== Mus musculus Dmrta2, Doublesex- and mab-3-related transcription factor A2 [A2A9A2] ==

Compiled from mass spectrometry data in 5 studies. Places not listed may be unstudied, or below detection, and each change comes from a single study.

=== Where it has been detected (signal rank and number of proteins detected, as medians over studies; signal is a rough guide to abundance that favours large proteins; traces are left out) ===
* B16-F10 cells	#3700 of 7400 (1 study)

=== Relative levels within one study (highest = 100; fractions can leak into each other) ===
* fractions of neural stem cells: whole 100, nucleus 64, cytosol 33

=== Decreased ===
* E15.5 vs E14 — neocortex lysate of CD-1 mice — 3.4× (n=3)

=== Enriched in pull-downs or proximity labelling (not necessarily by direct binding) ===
* Dmrta2-2xHA anti-HA pull-down vs wild-type control anti-HA pull-down — chromatin extracts of E12.5 dorsal cortex from mouse embryos, anti-HA pull-downs — quantified only in Dmrta2-HA (n=2)

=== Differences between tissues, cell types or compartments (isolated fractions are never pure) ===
* nucleus vs cytosol — mouse neural stem cells — 1.9× higher (n=4)

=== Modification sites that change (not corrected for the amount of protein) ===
* S204 phosphorylation (A2A9A2): chronic insulin vs untreated, both insulin-stimulated — mouse 3T3-L1 adipocytes differentiated in culture — 1.6× higher (n=4)
* S204 phosphorylation (A2A9A2): dexamethasone vs untreated, both unstimulated — mouse 3T3-L1 adipocytes differentiated in culture — 1.7× lower (n=4)
* S204 phosphorylation (A2A9A2): TNF vs untreated, both unstimulated — mouse 3T3-L1 adipocytes differentiated in culture — 1.8× higher (n=4)
* T195 phosphorylation (A2A9A2): dexamethasone vs untreated, both insulin-stimulated — mouse 3T3-L1 adipocytes differentiated in culture — 1.8× lower (n=4)